**Proteome of human K562 leukemia cells expressing HLA-A*02 without linked beta-2-microglobulin (rows 1–404 of 7676)**

K562 is a chronic myelogenous leukemia line that displays very little HLA class I on its surface, so it is often used as a blank background for introducing a single HLA allele. These cells carry an HLA-A*02 heavy chain that pairs with beta-2-microglobulin in the usual, non-covalent way, with no fusion between the two. Whole cells were lysed in SDS and digested with trypsin for label-free proteomics.

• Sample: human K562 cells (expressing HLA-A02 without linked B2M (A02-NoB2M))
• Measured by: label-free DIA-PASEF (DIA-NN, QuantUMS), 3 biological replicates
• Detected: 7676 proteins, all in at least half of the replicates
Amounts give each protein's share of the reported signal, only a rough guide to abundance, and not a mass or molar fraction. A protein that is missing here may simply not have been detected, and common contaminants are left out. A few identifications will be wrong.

| Rank | Symbol | Protein name | Amount (%) |
| --- | --- | --- | --- |
| 1 | H4C1 | Histone H4 | 0.62 |
| 2 | H2AC18/H2AC11/H2AC7/… | Histone H2A type 2-A | 0.53 |
| 3 | TUBA1C | Tubulin alpha-1C chain | 0.46 |
| 4 | H3-7 | Histone H3-7 | 0.46 |
| 5 | TUBB | Tubulin beta chain | 0.4 |
| 6 | ACTB | Actin, cytoplasmic 1 | 0.39 |
| 7 | H1-4 | Histone H1.4 | 0.38 |
| 8 | ENO1 | Alpha-enolase | 0.37 |
| 9 | HSP90AA1 | Heat shock protein HSP 90-alpha | 0.37 |
| 10 | PFN1 | Profilin-1 | 0.36 |
| 11 | RPS27A | Ubiquitin-ribosomal protein eS31 fusion protein | 0.35 |
| 12 | TUBB6 | Tubulin beta-6 chain | 0.35 |
| 13 | TUBA4A | Tubulin alpha-4A chain | 0.35 |
| 14 | PRDX6 | Peroxiredoxin-6 | 0.35 |
| 15 | CLIC1 | Chloride intracellular channel protein 1 | 0.35 |
| 16 | H2BC1 | Histone H2B type 1-A | 0.34 |
| 17 | YWHAE | 14-3-3 protein epsilon | 0.32 |
| 18 | MSN | Moesin | 0.31 |
| 19 | HSP90AB1 | Heat shock protein HSP 90-beta | 0.3 |
| 20 | PPIA | Peptidyl-prolyl cis-trans isomerase A | 0.29 |
| 21 | HNRNPA2B1 | Heterogeneous nuclear ribonucleoproteins A2/B1 | 0.29 |
| 22 | RPS16 | Small ribosomal subunit protein uS9 | 0.29 |
| 23 | H2AC21 | Histone H2A type 2-B | 0.28 |
| 24 | HSPA5 | Endoplasmic reticulum chaperone BiP | 0.28 |
| 25 | GAPDH | Glyceraldehyde-3-phosphate dehydrogenase | 0.28 |
| 26 | LDHA | L-lactate dehydrogenase A chain | 0.28 |
| 27 | HSP90B1 | Endoplasmin | 0.28 |
| 28 | HSPA8 | Heat shock cognate 71 kDa protein | 0.28 |
| 29 | TUBB3 | Tubulin beta-3 chain | 0.27 |
| 30 | GSTP1 | Glutathione S-transferase P | 0.27 |
| 31 | VIM | Vimentin | 0.27 |
| 32 | H2BC12L | Histone H2B type F-S | 0.27 |
| 33 | EEF1A1 | Elongation factor 1-alpha 1 | 0.26 |
| 34 | RPS18 | Small ribosomal subunit protein uS13 | 0.26 |
| 35 | UBE2L3 | Ubiquitin-conjugating enzyme E2 L3 | 0.25 |
| 36 | ANXA1 | Annexin A1 | 0.25 |
| 37 | ALDOA | Fructose-bisphosphate aldolase A | 0.25 |
| 38 | RPS3 | Small ribosomal subunit protein uS3 | 0.24 |
| 39 | HNRNPD | Heterogeneous nuclear ribonucleoprotein D0 | 0.24 |
| 40 | HNRNPA1 | Heterogeneous nuclear ribonucleoprotein A1 | 0.24 |
| 41 | HSPA1A/HSPA1B | Heat shock 70 kDa protein 1A | 0.23 |
| 42 | PRDX2 | Peroxiredoxin-2 | 0.23 |
| 43 | MDH2 | Malate dehydrogenase, mitochondrial | 0.22 |
| 44 | SNRPD3 | Small nuclear ribonucleoprotein Sm D3 | 0.21 |
| 45 | NPM1 | Nucleophosmin | 0.21 |
| 46 | HSPD1 | 60 kDa heat shock protein, mitochondrial | 0.21 |
| 47 | NME1 | Nucleoside diphosphate kinase A | 0.2 |
| 48 | HSPE1 | 10 kDa heat shock protein, mitochondrial | 0.2 |
| 49 | P4HB | Protein disulfide-isomerase | 0.2 |
| 50 | TPI1 | Triosephosphate isomerase | 0.2 |
| 51 | GSTO1 | Glutathione S-transferase omega-1 | 0.2 |
| 52 | SLC25A6 | ADP/ATP translocase 3 | 0.2 |
| 53 | PDIA3 | Protein disulfide-isomerase A3 | 0.19 |
| 54 | HSPA9 | Stress-70 protein, mitochondrial | 0.19 |
| 55 | HSPA1L | Heat shock 70 kDa protein 1-like | 0.19 |
| 56 | HNRNPF | Heterogeneous nuclear ribonucleoprotein F | 0.19 |
| 57 | YWHAZ | 14-3-3 protein zeta/delta | 0.19 |
| 58 | PRDX1 | Peroxiredoxin-1 | 0.19 |
| 59 | HNRNPC | Heterogeneous nuclear ribonucleoproteins C1/C2 | 0.18 |
| 60 | RPS8 | Small ribosomal subunit protein eS8 | 0.18 |
| 61 | CLTC | Clathrin heavy chain 1 | 0.18 |
| 62 | RPS10 | Small ribosomal subunit protein eS10 | 0.18 |
| 63 | DLD | Dihydrolipoyl dehydrogenase, mitochondrial | 0.17 |
| 64 | RPSA | Small ribosomal subunit protein uS2 | 0.17 |
| 65 | STMN1 | Stathmin | 0.17 |
| 66 | PPIB | Peptidyl-prolyl cis-trans isomerase B | 0.17 |
| 67 | RPL10A | Large ribosomal subunit protein uL1 | 0.17 |
| 68 | HNRNPK | Heterogeneous nuclear ribonucleoprotein K | 0.17 |
| 69 | LDHB | L-lactate dehydrogenase B chain | 0.17 |
| 70 | RPLP0 | Large ribosomal subunit protein uL10 | 0.16 |
| 71 | EEF2 | Elongation factor 2 | 0.16 |
| 72 | RAB1A | Ras-related protein Rab-1A | 0.16 |
| 73 | PA2G4 | Proliferation-associated protein 2G4 | 0.16 |
| 74 | RPL7A | Large ribosomal subunit protein eL8 | 0.16 |
| 75 | GDI2 | Rab GDP dissociation inhibitor beta | 0.16 |
| 76 | EEF1G | Elongation factor 1-gamma | 0.16 |
| 77 | RPS4X | Small ribosomal subunit protein eS4, X isoform | 0.16 |
| 78 | RPL31 | Large ribosomal subunit protein eL31 | 0.16 |
| 79 | RAN | GTP-binding nuclear protein Ran | 0.16 |
| 80 | RPS7 | Small ribosomal subunit protein eS7 | 0.16 |
| 81 | HNRNPU | Heterogeneous nuclear ribonucleoprotein U | 0.16 |
| 82 | RPS13 | Small ribosomal subunit protein uS15 | 0.16 |
| 83 | RPL7 | Large ribosomal subunit protein uL30 | 0.15 |
| 84 | PCBP2 | Poly(rC)-binding protein 2 | 0.15 |
| 85 | ANP32B | Acidic leucine-rich nuclear phosphoprotein 32 family member B | 0.15 |
| 86 | SET | Protein SET | 0.15 |
| 87 | RPL23 | Large ribosomal subunit protein uL14 | 0.15 |
| 88 | PKM | Pyruvate kinase PKM | 0.15 |
| 89 | PGK1 | Phosphoglycerate kinase 1 | 0.15 |
| 90 | CFL1 | Cofilin-1 | 0.15 |
| 91 | YBX1 | Y-box-binding protein 1 | 0.15 |
| 92 | RPS14 | Small ribosomal subunit protein uS11 | 0.15 |
| 93 | ACTN4 | Alpha-actinin-4 | 0.15 |
| 94 | HNRNPM | Heterogeneous nuclear ribonucleoprotein M | 0.15 |
| 95 | RPS2 | Small ribosomal subunit protein uS5 | 0.15 |
| 96 | CCT4 | T-complex protein 1 subunit delta | 0.14 |
| 97 | BLVRB | Flavin reductase (NADPH) | 0.14 |
| 98 | CALR | Calreticulin | 0.14 |
| 99 | TAGLN2 | Transgelin-2 | 0.14 |
| 100 | YARS1 | Tyrosine--tRNA ligase, cytoplasmic | 0.14 |
| 101 | RPS9 | Small ribosomal subunit protein uS4 | 0.14 |
| 102 | HNRNPH1 | Heterogeneous nuclear ribonucleoprotein H | 0.14 |
| 103 | SSB | Lupus La protein | 0.14 |
| 104 | SRSF3 | Serine/arginine-rich splicing factor 3 | 0.14 |
| 105 | VDAC2 | Non-selective voltage-gated ion channel VDAC2 | 0.14 |
| 106 | ATP5F1B | ATP synthase F(1) complex subunit beta, mitochondrial | 0.13 |
| 107 | RPS24 | Small ribosomal subunit protein eS24 | 0.13 |
| 108 | CANX | Calnexin | 0.13 |
| 109 | RANBP1 | Ran-specific GTPase-activating protein | 0.13 |
| 110 | FERMT3 | Fermitin family homolog 3 | 0.13 |
| 111 | SNRPGP15/SNRPG | Putative small nuclear ribonucleoprotein G-like protein 15 | 0.13 |
| 112 | SRP14 | Signal recognition particle 14 kDa protein | 0.13 |
| 113 | SUMO3 | Small ubiquitin-related modifier 3 | 0.13 |
| 114 | RPL13A | Large ribosomal subunit protein uL13 | 0.13 |
| 115 | CCT6A | T-complex protein 1 subunit zeta | 0.13 |
| 116 | AVL9 | Late secretory pathway protein AVL9 homolog | 0.13 |
| 117 | EEF1B2 | Elongation factor 1-beta | 0.13 |
| 118 | HMGN3 | High mobility group nucleosome-binding domain-containing protein 3 | 0.13 |
| 119 | IGF2BP1 | Insulin-like growth factor 2 mRNA-binding protein 1 | 0.13 |
| 120 | ASNS | Asparagine synthetase [glutamine-hydrolyzing] | 0.13 |
| 121 | EIF4A1 | Eukaryotic initiation factor 4A-I | 0.13 |
| 122 | SNRPB | Small nuclear ribonucleoprotein-associated proteins B and B' | 0.13 |
| 123 | RPL11 | Large ribosomal subunit protein uL5 | 0.13 |
| 124 | PHB2 | Prohibitin-2 | 0.12 |
| 125 | STIP1 | Stress-induced-phosphoprotein 1 | 0.12 |
| 126 | YWHAQ | 14-3-3 protein theta | 0.12 |
| 127 | RPL4 | Large ribosomal subunit protein uL4 | 0.12 |
| 128 | PDIA4 | Protein disulfide-isomerase A4 | 0.12 |
| 129 | CALM1/CALM2/CALM3 | Calmodulin-1 | 0.12 |
| 130 | H2BC20P/H2BC19P | Putative histone H2B type 2-C | 0.12 |
| 131 | RPL38 | Large ribosomal subunit protein eL38 | 0.12 |
| 132 | KRT8 | Keratin, type II cytoskeletal 8 | 0.12 |
| 133 | SNRPE | Small nuclear ribonucleoprotein E | 0.12 |
| 134 | H2AZ1/H2AZ2 | Histone H2A.Z | 0.12 |
| 135 | RPL12 | Large ribosomal subunit protein uL11 | 0.12 |
| 136 | RPL29 | Large ribosomal subunit protein eL29 | 0.12 |
| 137 | NCL | Nucleolin | 0.12 |
| 138 | ATP5F1A | ATP synthase F(1) complex subunit alpha, mitochondrial | 0.12 |
| 139 | LMNA | Prelamin-A/C | 0.12 |
| 140 | WARS1 | Tryptophan--tRNA ligase, cytoplasmic | 0.12 |
| 141 | CCT3 | T-complex protein 1 subunit gamma | 0.12 |
| 142 | RPL23A | Large ribosomal subunit protein uL23 | 0.12 |
| 143 | SSBP1 | Single-stranded DNA-binding protein, mitochondrial | 0.12 |
| 144 | DDX21 | Nucleolar RNA helicase 2 | 0.12 |
| 145 | RPL13 | Large ribosomal subunit protein eL13 | 0.12 |
| 146 | SERBP1 | SERPINE1 mRNA-binding protein 1 | 0.12 |
| 147 | TXN | Thioredoxin | 0.11 |
| 148 | ANXA2 | Annexin A2 | 0.11 |
| 149 | GPI | Glucose-6-phosphate isomerase | 0.11 |
| 150 | RPL14 | Large ribosomal subunit protein eL14 | 0.11 |
| 151 | RPS27 | Small ribosomal subunit protein eS27 | 0.11 |
| 152 | CCT5 | T-complex protein 1 subunit epsilon | 0.11 |
| 153 | RPS20 | Small ribosomal subunit protein uS10 | 0.11 |
| 154 | RPS3A | Small ribosomal subunit protein eS1 | 0.11 |
| 155 | SLC25A3 | Solute carrier family 25 member 3 | 0.11 |
| 156 | SFPQ | Splicing factor, proline- and glutamine-rich | 0.11 |
| 157 | RPS25 | Small ribosomal subunit protein eS25 | 0.11 |
| 158 | HNRNPAB | Heterogeneous nuclear ribonucleoprotein A/B | 0.11 |
| 159 | YWHAG | 14-3-3 protein gamma | 0.11 |
| 160 | RPL35 | Large ribosomal subunit protein uL29 | 0.11 |
| 161 | SERPINH1 | Serpin H1 | 0.11 |
| 162 | S100A11 | Protein S100-A11 | 0.11 |
| 163 | CCT8 | T-complex protein 1 subunit theta | 0.11 |
| 164 | TALDO1 | Transaldolase | 0.11 |
| 165 | PDIA6 | Protein disulfide-isomerase A6 | 0.11 |
| 166 | YWHAB | 14-3-3 protein beta/alpha | 0.11 |
| 167 | PCBP1 | Poly(rC)-binding protein 1 | 0.11 |
| 168 | HSP90AB2P | Putative heat shock protein HSP 90-beta 2 | 0.11 |
| 169 | RACK1 | Small ribosomal subunit protein RACK1 | 0.11 |
| 170 | HMGB1 | High mobility group protein B1 | 0.11 |
| 171 | TMSB4X | Thymosin beta-4 | 0.11 |
| 172 | CRKL | Crk-like protein | 0.11 |
| 173 | RAB39A | Ras-related protein Rab-39A | 0.1 |
| 174 | GART | Trifunctional purine biosynthetic protein adenosine-3 | 0.1 |
| 175 | RPLP2 | Large ribosomal subunit protein P2 | 0.1 |
| 176 | PTBP1 | Polypyrimidine tract-binding protein 1 | 0.1 |
| 177 | KRT18 | Keratin, type I cytoskeletal 18 | 0.1 |
| 178 | PRMT1 | Protein arginine N-methyltransferase 1 | 0.1 |
| 179 | UBE2N | Ubiquitin-conjugating enzyme E2 N | 0.1 |
| 180 | MDH1 | Malate dehydrogenase, cytoplasmic | 0.1 |
| 181 | DHX9 | ATP-dependent RNA helicase A | 0.1 |
| 182 | HLA-C | HLA class I histocompatibility antigen, C alpha chain | 0.1 |
| 183 | RPL19 | Large ribosomal subunit protein eL19 | 0.1 |
| 184 | ILF2 | Interleukin enhancer-binding factor 2 | 0.1 |
| 185 | HSPB1 | Heat shock protein beta-1 | 0.099 |
| 186 | PGAM1 | Phosphoglycerate mutase 1 | 0.099 |
| 187 | CKB | Creatine kinase B-type | 0.099 |
| 188 | CAPZA1 | F-actin-capping protein subunit alpha-1 | 0.098 |
| 189 | RPS23 | Small ribosomal subunit protein uS12 | 0.098 |
| 190 | AHCY | Adenosylhomocysteinase | 0.097 |
| 191 | NACA | Nascent polypeptide-associated complex subunit alpha, muscle-specific form | 0.097 |
| 192 | RPS15A | Small ribosomal subunit protein uS8 | 0.097 |
| 193 | MTPN | Myotrophin | 0.097 |
| 194 | LGALS1 | Galectin-1 | 0.097 |
| 195 | TUFM | Elongation factor Tu, mitochondrial | 0.097 |
| 196 | PSMB2 | Proteasome subunit beta type-2 | 0.096 |
| 197 | PTMA | Prothymosin alpha | 0.096 |
| 198 | RPS19 | Small ribosomal subunit protein eS19 | 0.096 |
| 199 | PGD | 6-phosphogluconate dehydrogenase, decarboxylating | 0.096 |
| 200 | HNRNPA3 | Heterogeneous nuclear ribonucleoprotein A3 | 0.094 |
| 201 | ETFA | Electron transfer flavoprotein subunit alpha, mitochondrial | 0.094 |
| 202 | TKT | Transketolase | 0.094 |
| 203 | CCT2 | T-complex protein 1 subunit beta | 0.093 |
| 204 | TUBB4B | Tubulin beta-4B chain | 0.093 |
| 205 | FSCN1 | Fascin | 0.093 |
| 206 | DDX39B | Spliceosome RNA helicase DDX39B | 0.093 |
| 207 | RPL37A | Large ribosomal subunit protein eL43 | 0.092 |
| 208 | APRT | Adenine phosphoribosyltransferase | 0.092 |
| 209 | TCP1 | T-complex protein 1 subunit alpha | 0.092 |
| 210 | EIF5A | Eukaryotic translation initiation factor 5A-1 | 0.092 |
| 211 | LCP1 | Plastin-2 | 0.091 |
| 212 | HNRNPL | Heterogeneous nuclear ribonucleoprotein L | 0.091 |
| 213 | RPL21 | Large ribosomal subunit protein eL21 | 0.091 |
| 214 | PAICS | Bifunctional phosphoribosylaminoimidazole carboxylase/phosphoribosylaminoimidazole succinocarboxamide synthetase | 0.09 |
| 215 | AK2 | Adenylate kinase 2, mitochondrial | 0.09 |
| 216 | DDX39A | ATP-dependent RNA helicase DDX39A | 0.09 |
| 217 | RPL6 | Large ribosomal subunit protein eL6 | 0.09 |
| 218 | RBMX | RNA-binding motif protein, X chromosome | 0.088 |
| 219 | NAP1L1 | Nucleosome assembly protein 1-like 1 | 0.088 |
| 220 | RPL3 | Large ribosomal subunit protein uL3 | 0.088 |
| 221 | NDUFAB1 | Acyl carrier protein, mitochondrial | 0.088 |
| 222 | RPS28 | Small ribosomal subunit protein eS28 | 0.087 |
| 223 | HNRNPH3 | Heterogeneous nuclear ribonucleoprotein H3 | 0.087 |
| 224 | KPNB1 | Importin subunit beta-1 | 0.087 |
| 225 | RPL28 | Large ribosomal subunit protein eL28 | 0.086 |
| 226 | LRRC59 | Leucine-rich repeat-containing protein 59 | 0.086 |
| 227 | SYNCRIP | Heterogeneous nuclear ribonucleoprotein Q | 0.086 |
| 228 | DDX5 | Probable ATP-dependent RNA helicase DDX5 | 0.086 |
| 229 | TRIM28 | Transcription intermediary factor 1-beta | 0.086 |
| 230 | PSMA1 | Proteasome subunit alpha type-1 | 0.085 |
| 231 | CBX1 | Chromobox protein homolog 1 | 0.085 |
| 232 | PHB1 | Prohibitin 1 | 0.085 |
| 233 | RPL8 | Large ribosomal subunit protein uL2 | 0.085 |
| 234 | RPL15 | Large ribosomal subunit protein eL15 | 0.085 |
| 235 | RPL17 | Large ribosomal subunit protein uL22 | 0.084 |
| 236 | RPL5 | Large ribosomal subunit protein uL18 | 0.084 |
| 237 | VCP | Transitional endoplasmic reticulum ATPase | 0.084 |
| 238 | YWHAH | 14-3-3 protein eta | 0.083 |
| 239 | PEBP1 | Phosphatidylethanolamine-binding protein 1 | 0.083 |
| 240 | C1QBP | Complement component 1 Q subcomponent-binding protein, mitochondrial | 0.083 |
| 241 | NONO | Non-POU domain-containing octamer-binding protein | 0.082 |
| 242 | VDAC1 | Non-selective voltage-gated ion channel VDAC1 | 0.082 |
| 243 | SND1 | Staphylococcal nuclease domain-containing protein 1 | 0.082 |
| 244 | PSMA5 | Proteasome subunit alpha type-5 | 0.082 |
| 245 | PARP1 | Poly [ADP-ribose] polymerase 1 | 0.082 |
| 246 | VCL | Vinculin | 0.081 |
| 247 | FH | Fumarate hydratase, mitochondrial | 0.081 |
| 248 | SLC25A1 | Tricarboxylate transport protein, mitochondrial | 0.08 |
| 249 | CCT7 | T-complex protein 1 subunit eta | 0.079 |
| 250 | ARHGDIA | Rho GDP-dissociation inhibitor 1 | 0.079 |
| 251 | VAPA | Vesicle-associated membrane protein-associated protein A | 0.078 |
| 252 | RPL24 | Large ribosomal subunit protein eL24 | 0.078 |
| 253 | TRAP1 | Heat shock protein 75 kDa, mitochondrial | 0.078 |
| 254 | CS | Citrate synthase, mitochondrial | 0.078 |
| 255 | XRCC5 | X-ray repair cross-complementing protein 5 | 0.077 |
| 256 | H1-5 | Histone H1.5 | 0.077 |
| 257 | RPL32 | Large ribosomal subunit protein eL32 | 0.077 |
| 258 | RPN1 | Dolichyl-diphosphooligosaccharide--protein glycosyltransferase subunit 1 | 0.077 |
| 259 | ATP5IF1 | ATPase inhibitor, mitochondrial | 0.077 |
| 260 | DDT | D-dopachrome decarboxylase | 0.077 |
| 261 | FKBP1A | Peptidyl-prolyl cis-trans isomerase FKBP1A | 0.077 |
| 262 | ATIC | Bifunctional purine biosynthesis protein ATIC | 0.076 |
| 263 | TUBB4A | Tubulin beta-4A chain | 0.076 |
| 264 | G6PD | Glucose-6-phosphate 1-dehydrogenase | 0.076 |
| 265 | NUDC | Nuclear migration protein nudC | 0.076 |
| 266 | HMGB2 | High mobility group protein B2 | 0.075 |
| 267 | HNRNPR | Heterogeneous nuclear ribonucleoprotein R | 0.075 |
| 268 | HYOU1 | Hypoxia up-regulated protein 1 | 0.075 |
| 269 | TBCA | Tubulin-specific chaperone A | 0.075 |
| 270 | SLC1A5 | Neutral amino acid transporter B(0) | 0.074 |
| 271 | EIF2S1 | Eukaryotic translation initiation factor 2 subunit 1 | 0.074 |
| 272 | RPL18 | Large ribosomal subunit protein eL18 | 0.074 |
| 273 | MCM3 | DNA replication licensing factor MCM3 | 0.074 |
| 274 | CMPK1 | UMP-CMP kinase | 0.074 |
| 275 | COMT | Catechol O-methyltransferase | 0.074 |
| 276 | PPA1 | Inorganic pyrophosphatase | 0.073 |
| 277 | RAB10 | Ras-related protein Rab-10 | 0.073 |
| 278 | MCM7 | DNA replication licensing factor MCM7 | 0.073 |
| 279 | LMNB1 | Lamin-B1 | 0.073 |
| 280 | CUTA | Protein CutA | 0.073 |
| 281 | ATP5MF | ATP synthase F(0) complex subunit f, mitochondrial | 0.072 |
| 282 | LONP1 | Lon protease homolog, mitochondrial | 0.072 |
| 283 | SNRPD2 | Small nuclear ribonucleoprotein Sm D2 | 0.072 |
| 284 | NME2 | Nucleoside diphosphate kinase B | 0.072 |
| 285 | RPL27 | Large ribosomal subunit protein eL27 | 0.072 |
| 286 | ARF1 | ADP-ribosylation factor 1 | 0.071 |
| 287 | RPL36 | Large ribosomal subunit protein eL36 | 0.071 |
| 288 | PAFAH1B2 | Platelet-activating factor acetylhydrolase IB subunit alpha2 | 0.071 |
| 289 | RBBP7 | Histone-binding protein RBBP7 | 0.071 |
| 290 | PICALM | Phosphatidylinositol-binding clathrin assembly protein | 0.071 |
| 291 | RPL18A | Large ribosomal subunit protein eL20 | 0.07 |
| 292 | PABPC1 | Polyadenylate-binding protein 1 | 0.07 |
| 293 | PSMA2 | Proteasome subunit alpha type-2 | 0.07 |
| 294 | GLO1 | Lactoylglutathione lyase | 0.07 |
| 295 | NAP1L4 | Nucleosome assembly protein 1-like 4 | 0.07 |
| 296 | U2AF2 | Splicing factor U2AF 65 kDa subunit | 0.069 |
| 297 | RPS11 | Small ribosomal subunit protein uS17 | 0.069 |
| 298 | PRDX4 | Peroxiredoxin-4 | 0.069 |
| 299 | SNRPF | Small nuclear ribonucleoprotein F | 0.069 |
| 300 | ATP5F1D | ATP synthase F(1) complex subunit delta, mitochondrial | 0.069 |
| 301 | DSTN | Destrin | 0.068 |
| 302 | SSR4 | Translocon-associated protein subunit delta | 0.068 |
| 303 | SHMT2 | Serine hydroxymethyltransferase, mitochondrial | 0.068 |
| 304 | ATP5PD | ATP synthase peripheral stalk subunit d, mitochondrial | 0.068 |
| 305 | FUS | RNA-binding protein FUS | 0.068 |
| 306 | RPL27A | Large ribosomal subunit protein uL15 | 0.068 |
| 307 | UROD | Uroporphyrinogen decarboxylase | 0.068 |
| 308 | ANP32A | Acidic leucine-rich nuclear phosphoprotein 32 family member A | 0.067 |
| 309 | MARCKSL1 | MARCKS-related protein | 0.067 |
| 310 | SRSF1 | Serine/arginine-rich splicing factor 1 | 0.066 |
| 311 | PHGDH | D-3-phosphoglycerate dehydrogenase | 0.066 |
| 312 | TPM3 | Tropomyosin alpha-3 chain | 0.066 |
| 313 | ZFR | Zinc finger RNA-binding protein | 0.066 |
| 314 | RPS21 | Small ribosomal subunit protein eS21 | 0.065 |
| 315 | SARS1 | Serine--tRNA ligase, cytoplasmic | 0.065 |
| 316 | SRSF7 | Serine/arginine-rich splicing factor 7 | 0.065 |
| 317 | RPS5 | Small ribosomal subunit protein uS7 | 0.065 |
| 318 | UBA1 | Ubiquitin-like modifier-activating enzyme 1 | 0.065 |
| 319 | ANXA11 | Annexin A11 | 0.065 |
| 320 | EWSR1 | RNA-binding protein EWS | 0.064 |
| 321 | PARK7 | Parkinson disease protein 7 | 0.064 |
| 322 | NARS1 | Asparagine--tRNA ligase, cytoplasmic | 0.064 |
| 323 | LUC7L2 | Putative RNA-binding protein Luc7-like 2 | 0.064 |
| 324 | BLVRA | Biliverdin reductase A | 0.064 |
| 325 | ERP29 | Endoplasmic reticulum resident protein 29 | 0.064 |
| 326 | PRDX3 | Thioredoxin-dependent peroxide reductase, mitochondrial | 0.064 |
| 327 | RPA3 | Replication protein A 14 kDa subunit | 0.064 |
| 328 | PTGES3 | Prostaglandin E synthase 3 | 0.063 |
| 329 | RTN4 | Reticulon-4 | 0.063 |
| 330 | EEF1D | Elongation factor 1-delta | 0.063 |
| 331 | PSMA7 | Proteasome subunit alpha type-7 | 0.063 |
| 332 | ISYNA1 | Inositol-3-phosphate synthase 1 | 0.063 |
| 333 | HSPA4 | Heat shock 70 kDa protein 4 | 0.063 |
| 334 | NUP98 | Nuclear pore complex protein Nup98-Nup96 | 0.063 |
| 335 | XRCC6 | X-ray repair cross-complementing protein 6 | 0.063 |
| 336 | RPL22 | Large ribosomal subunit protein eL22 | 0.063 |
| 337 | DUT | Deoxyuridine 5'-triphosphate nucleotidohydrolase, mitochondrial | 0.062 |
| 338 | GOT2 | Aspartate aminotransferase, mitochondrial | 0.062 |
| 339 | FLNC | Filamin-C | 0.062 |
| 340 | UBE2V2 | Ubiquitin-conjugating enzyme E2 variant 2 | 0.062 |
| 341 | FAU | Ubiquitin-like FUBI-ribosomal protein eS30 fusion protein | 0.062 |
| 342 | RPL26 | Large ribosomal subunit protein uL24 | 0.062 |
| 343 | DDOST | Dolichyl-diphosphooligosaccharide--protein glycosyltransferase 48 kDa subunit | 0.062 |
| 344 | OLA1 | Obg-like ATPase 1 | 0.062 |
| 345 | HMGA1 | High mobility group protein HMG-I/HMG-Y | 0.061 |
| 346 | GARS1 | Glycine--tRNA ligase | 0.061 |
| 347 | RUVBL1 | RuvB-like 1 | 0.061 |
| 348 | SRM | Spermidine synthase | 0.061 |
| 349 | HNRNPDL | Heterogeneous nuclear ribonucleoprotein D-like | 0.061 |
| 350 | DAZAP1 | DAZ-associated protein 1 | 0.061 |
| 351 | ALDH1A2 | Retinal dehydrogenase 2 | 0.061 |
| 352 | OAT | Ornithine aminotransferase, mitochondrial | 0.06 |
| 353 | RPS6 | Small ribosomal subunit protein eS6 | 0.06 |
| 354 | RPS17 | Small ribosomal subunit protein eS17 | 0.06 |
| 355 | CSE1L | Exportin-2 | 0.06 |
| 356 | SERPINB6 | Serpin B6 | 0.06 |
| 357 | PABPC4 | Polyadenylate-binding protein 4 | 0.06 |
| 358 | FLNA | Filamin-A | 0.06 |
| 359 | RPL30 | Large ribosomal subunit protein eL30 | 0.06 |
| 360 | PDLIM1 | PDZ and LIM domain protein 1 | 0.06 |
| 361 | KHDRBS1 | KH domain-containing, RNA-binding, signal transduction-associated protein 1 | 0.059 |
| 362 | ST13 | Hsc70-interacting protein | 0.059 |
| 363 | RPS29 | Small ribosomal subunit protein uS14 | 0.059 |
| 364 | SARNP | SAP domain-containing ribonucleoprotein | 0.058 |
| 365 | EIF4H | Eukaryotic translation initiation factor 4H | 0.058 |
| 366 | PCNA | Proliferating cell nuclear antigen | 0.058 |
| 367 | PSAT1 | Phosphoserine aminotransferase | 0.058 |
| 368 | TRA2B | Transformer-2 protein homolog beta | 0.058 |
| 369 | NASP | Nuclear autoantigenic sperm protein | 0.058 |
| 370 | PNP | Purine nucleoside phosphorylase | 0.058 |
| 371 | PSMB3 | Proteasome subunit beta type-3 | 0.057 |
| 372 | KHSRP | Far upstream element-binding protein 2 | 0.057 |
| 373 | TARS1 | Threonine--tRNA ligase 1, cytoplasmic | 0.057 |
| 374 | ARF5 | ADP-ribosylation factor 5 | 0.057 |
| 375 | SH3BGRL3 | SH3 domain-binding glutamic acid-rich-like protein 3 | 0.057 |
| 376 | HADHA | Trifunctional enzyme subunit alpha, mitochondrial | 0.057 |
| 377 | CAPZB | F-actin-capping protein subunit beta | 0.057 |
| 378 | MARS1 | Methionine--tRNA ligase, cytoplasmic | 0.057 |
| 379 | RPS12 | Small ribosomal subunit protein eS12 | 0.057 |
| 380 | MCM5 | DNA replication licensing factor MCM5 | 0.057 |
| 381 | PCMT1 | Protein-L-isoaspartate(D-aspartate) O-methyltransferase | 0.056 |
| 382 | CAP1 | Adenylyl cyclase-associated protein 1 | 0.056 |
| 383 | NANS | N-acetylneuraminate-9-phosphate synthase | 0.056 |
| 384 | FASN | Fatty acid synthase | 0.056 |
| 385 | HINT1 | Adenosine 5'-monophosphoramidase HINT1 | 0.056 |
| 386 | PSMA4 | Proteasome subunit alpha type-4 | 0.055 |
| 387 | PRDX5 | Peroxiredoxin-5, mitochondrial | 0.055 |
| 388 | TMED10 | Transmembrane emp24 domain-containing protein 10 | 0.055 |
| 389 | BZW2 | eIF5-mimic protein 1 | 0.055 |
| 390 | RPL36AL | Ribosomal protein eL42-like | 0.055 |
| 391 | AARS1 | Alanine--tRNA ligase, cytoplasmic | 0.054 |
| 392 | NUDT21 | Cleavage and polyadenylation specificity factor subunit 5 | 0.054 |
| 393 | RPL10 | Large ribosomal subunit protein uL16 | 0.054 |
| 394 | TMCO1 | Calcium load-activated calcium channel | 0.054 |
| 395 | PPP1CB | Serine/threonine-protein phosphatase PP1-beta catalytic subunit | 0.054 |
| 396 | LRPPRC | Leucine-rich PPR motif-containing protein, mitochondrial | 0.054 |
| 397 | IGF2BP3 | Insulin-like growth factor 2 mRNA-binding protein 3 | 0.053 |
| 398 | MIF | Macrophage migration inhibitory factor | 0.053 |
| 399 | NUTF2 | Nuclear transport factor 2 | 0.053 |
| 400 | SUB1 | Activated RNA polymerase II transcriptional coactivator p15 | 0.053 |
| 401 | HMGB3 | High mobility group protein B3 | 0.053 |
| 402 | PPP2R1A | Serine/threonine-protein phosphatase 2A 65 kDa regulatory subunit A alpha isoform | 0.053 |
| 403 | NDUFA13 | NADH dehydrogenase [ubiquinone] 1 alpha subcomplex subunit 13 | 0.053 |
| 404 | PRKDC | DNA-dependent protein kinase catalytic subunit | 0.052 |

Histones, tubulins, actin, heat shock proteins and glycolytic enzymes such as enolase, GAPDH and LDHA lead the list, which is typical of a rapidly dividing cultured line. The inducible chaperone HSPA6 ranks unusually high. Some actin- and tubulin-family paralogues near the top, such as ACTBL2 and TUBB3, may partly reflect peptides shared with their abundant relatives.